Title: Chlorocebus sabaeus EHD4 (EH domain containing 4)

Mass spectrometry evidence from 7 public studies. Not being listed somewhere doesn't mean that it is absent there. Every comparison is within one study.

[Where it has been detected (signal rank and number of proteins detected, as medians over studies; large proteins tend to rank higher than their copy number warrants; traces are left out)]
• COS-7 cells — #620 of 7900 (1 study)
• Vero E6 cells — #800 of 5100 (2 studies, 530 to 1100)
• Vero E6 cells (Chlorocebus sabaeus with Severe acute respiratory syndrome coronavirus 2) — #650 of 2900 (6 studies, 240 to 2000)